== cobJ, Precorrin-3B C17-methyltransferase, Pseudomonas putida [Q88DJ9] ==

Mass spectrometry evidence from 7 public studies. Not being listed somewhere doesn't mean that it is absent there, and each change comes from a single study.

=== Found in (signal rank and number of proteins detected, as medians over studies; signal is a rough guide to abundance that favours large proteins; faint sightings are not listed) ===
- cultured cells: no. 1300 of 2600 (5 studies, 740 to 1900)

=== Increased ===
- p-coumarate added to D-alanine and L-malate vs D-alanine and L-malate alone, in engineered Pseudomonas putida KT2440 strain grown in M9 minimal medium: 4.5× (n=3)

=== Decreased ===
- 48 h vs 8 h in tubes, in Pseudomonas putida KT2440 engineered strain 2595: quantified only in tube 8 h (n=3)